**Rattus norvegicus Matn2 – Matrilin 2**

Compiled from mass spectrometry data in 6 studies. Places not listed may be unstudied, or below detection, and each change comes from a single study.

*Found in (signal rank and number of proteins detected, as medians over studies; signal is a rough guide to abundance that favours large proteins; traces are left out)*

- INS-1E cells	#4200 of 10000 (1 study)
- neurointermediate lobe of pituitary	#4100 of 7300 (2 studies, 3400 to 4800)
- heart	#4200 of 6700 (1 study)

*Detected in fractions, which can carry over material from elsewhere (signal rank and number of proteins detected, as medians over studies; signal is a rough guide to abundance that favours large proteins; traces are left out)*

- INS-1E cells, nucleus	#1900 of 9300 (1 study)

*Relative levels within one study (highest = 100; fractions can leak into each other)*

- fractions of INS-1E cells: nucleus 100, membranes 34, whole 25, cytoplasm 3

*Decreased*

- palmitate 0.4 mM (24 h) vs untreated — rat INS-1E insulinoma cells — 1.5-fold (n=2)

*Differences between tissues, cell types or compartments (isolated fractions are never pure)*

- defect callus with scaffold vs contralateral bone, diabetic rats, 21 days — femoral bone tissue of rats — 1.3-fold lower (n=4)
- cytoplasm vs total lysate — Rattus norvegicus INS-1E cells — 13-fold lower (n=3)
- nucleus vs total lysate — Rattus norvegicus INS-1E cells — 3.8-fold higher (n=3)